TFIIB1 – Transcription initiation factor IIB-1, Arabidopsis thaliana

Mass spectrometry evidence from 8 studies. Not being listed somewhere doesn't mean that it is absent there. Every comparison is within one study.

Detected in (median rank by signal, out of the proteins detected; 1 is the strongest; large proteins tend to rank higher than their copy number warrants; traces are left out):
- mature pollen | #1200 of 3700 (1 study)
- root | #2800 of 6100 (2 studies, 2700 to 2900)
- whole plant | #4100 of 10000 (1 study)
- seedling | #3600 of 5800 (3 studies, 2200 to 4000)
- seed | #4400 of 7800 (1 study)